Proteins co-purifying with Avi-tagged PLEKHS1 from healthy mouse prostate

Streptavidin pull-downs were taken from the prostates of mice whose endogenous PLEKHS1 carries a biotinylatable Avi tag, and compared with pull-downs from untagged mice. PLEKHS1 is an adaptor with a PIP3/PI(3,4)P2-binding PH domain and a YXXM motif that, once tyrosine-phosphorylated, can recruit and activate class IA PI3Ks. Here the prostates have intact PTEN, so PI3K signalling is under normal feedback control.

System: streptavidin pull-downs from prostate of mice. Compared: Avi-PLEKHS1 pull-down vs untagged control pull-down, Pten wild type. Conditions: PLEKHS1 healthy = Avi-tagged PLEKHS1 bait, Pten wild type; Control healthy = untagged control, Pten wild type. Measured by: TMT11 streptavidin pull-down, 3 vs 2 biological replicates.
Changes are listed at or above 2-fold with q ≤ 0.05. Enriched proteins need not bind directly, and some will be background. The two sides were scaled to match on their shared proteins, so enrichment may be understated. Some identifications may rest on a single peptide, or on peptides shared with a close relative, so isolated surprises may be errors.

Of 3476 proteins tested, 63 were enriched.

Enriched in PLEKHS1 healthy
- Plekhs1, Pleckstrin homology domain-containing family S member 1 [Q8BW88] — 6.6×
- Ywhab, 14-3-3 protein beta/alpha [Q9CQV8] — 5.7×
- Tcp11l2, T-complex protein 11-like protein 2 [Q8K1H7] — 5.5×
- Ywhaz, 14-3-3 protein zeta/delta [P63101] — 5.5×
- Ywhag, 14-3-3 protein gamma [P61982] — 5.1×
- Pja1, E3 ubiquitin-protein ligase Praja-1 [O55176] — 4.7×
- Ywhah, 14-3-3 protein eta [P68510] — 4.6×
- Ywhaq, 14-3-3 protein theta [P68254] — 4.5×
- Bag2, BAG family molecular chaperone regulator 2 [Q91YN9] — 4.3×
- Ywhae, 14-3-3 protein epsilon [P62259] — 4.1×
- Pja2, E3 ubiquitin-protein ligase Praja-2 [Q80U04] — 3.9×
- Rnf115, E3 ubiquitin-protein ligase RNF115 [Q9D0C1] — 3.8×
- Ift140, Intraflagellar transport protein 140 homolog [E9PY46] — 3.6×
- Gstm6, Glutathione S-transferase Mu 6 [O35660] — 3.4×
- Bag6, Large proline-rich protein BAG6 [Q9Z1R2] — 3.3×
- Pip4k2c, Phosphatidylinositol 5-phosphate 4-kinase type-2 gamma [Q91XU3] — 3.2×
- Vwa5b1, von Willebrand factor A domain-containing protein 5B1 [A9Z1V5] — 3.2×
- Hspa1b, Heat shock 70 kDa protein 1B [P17879] — 3.1×
- Nbr1, Next to BRCA1 gene 1 protein [P97432] — 3.1×
- Dcaf11, DDB1- and CUL4-associated factor 11 [Q91VU6] — 3×
- Get4, Golgi to ER traffic protein 4 homolog [Q9D1H7] — 3×
- Stub1, E3 ubiquitin-protein ligase CHIP [Q9WUD1] — 3×
- Mlf2, Myeloid leukemia factor 2 [Q99KX1] — 2.8×
- Zswim8, Zinc finger SWIM domain-containing protein 8 [Q3UHH1] — 2.8×
- Golga3, Golgin subfamily A member 3 [P55937] — 2.7×
- Dnajc7, DnaJ homolog subfamily C member 7 [Q9QYI3] — 2.7×
- Atp6v1c2, V-type proton ATPase subunit C 2 [Q99L60] — 2.7×
- Hspa8, Heat shock cognate 71 kDa protein [P63017] — 2.6×
- Klhl22, Kelch-like protein 22 [Q99JN2] — 2.6×
- Rnf41, E3 ubiquitin-protein ligase NRDP1 [Q8BH75] — 2.6×
- Camk2d, Calcium/calmodulin-dependent protein kinase type II subunit delta [Q6PHZ2] — 2.6×
- Maged1, Melanoma-associated antigen D1 [Q9QYH6] — 2.6×
- Rapgef6, Rap guanine nucleotide exchange factor (GEF) 6 [Q5NCJ1] — 2.5×
- Ambra1, Activating molecule in BECN1-regulated autophagy protein 1 [A2AH22] — 2.5×
- Ubl4a, Ubiquitin-like protein 4A [P21126] — 2.5×
- Gramd2b, GRAM domain-containing protein 2B [Q6PEM6] — 2.5×
- Atg101, Autophagy-related protein 101 [Q9D8Z6] — 2.5×
- Mapkapk2, MAP kinase-activated protein kinase 2 [P49138] — 2.5×
- Dnajb4, DnaJ homolog subfamily B member 4 [Q9D832] — 2.5×
- Phldb3, Pleckstrin homology-like domain, family B, member 3 [E9QAF4] — 2.4×
- Apc, Adenomatous polyposis coli protein [Q61315] — 2.3×
- Coa7, Cytochrome c oxidase assembly factor 7 [Q921H9] — 2.3×
- Epm2aip1, EPM2A-interacting protein 1 [Q8VEH5] — 2.3×
- Washc2, WASH complex subunit 2 [Q6PGL7] — 2.3×
- Bin3, Bridging integrator 3 [Q9JI08] — 2.3×
- Hspa1a, Heat shock 70 kDa protein 1A [Q61696] — 2.3×
- Armc2, Armadillo repeat-containing protein 2 [Q3URY6] — 2.2×
- Camk2g, Calcium/calmodulin-dependent protein kinase type II subunit gamma [Q923T9] — 2.2×
- Cep192, Centrosomal protein 192 [E9Q4Y4] — 2.2×
- Dnaja4, DnaJ homolog subfamily A member 4 [Q9JMC3] — 2.2×
- Rufy3, Protein RUFY3 [Q9D394] — 2.2×
- Ubr2, E3 ubiquitin-protein ligase UBR2 [Q6WKZ8] — 2.2×
- Zc3h7a, Zinc finger CCCH type-containing 7 A [E9PWW6] — 2.2×
- Tbc1d15, TBC1 domain family member 15 [Q9CXF4] — 2.1×
- Ankrd27, Ankyrin repeat domain-containing protein 27 [Q3UMR0] — 2.1×
- Irs1, Insulin receptor substrate 1 [P35569] — 2.1×
- Pik3ca, Phosphatidylinositol 4,5-bisphosphate 3-kinase catalytic subunit alpha isoform [P42337] — 2.1×
- Rps27a, Ubiquitin-ribosomal protein eS31 fusion protein [P62983] — 2.1×
- Dnaja1, DnaJ homolog subfamily A member 1 [P63037] — 2.1×
- Dnajb5, DnaJ homolog subfamily B member 5 [O89114] — 2.1×
- Map3k7, Mitogen-activated protein kinase kinase kinase 7 [Q62073] — 2×
- Sfn, 14-3-3 protein sigma [O70456] — 2×
- Dnaja2, DnaJ homolog subfamily A member 2 [Q9QYJ0] — 2×

PLEKHS1 itself is strongly enriched, along with every 14-3-3 isoform, which bind phosphoserine and phosphothreonine motifs. Many other co-purifying proteins are chaperones and ubiquitin-ligase machinery, including HSP70, CHIP (Stub1), BAG2, BAG6, DNAJC7 and the Praja ligases. Some of these may reflect folding or turnover of the tagged protein rather than signalling partners.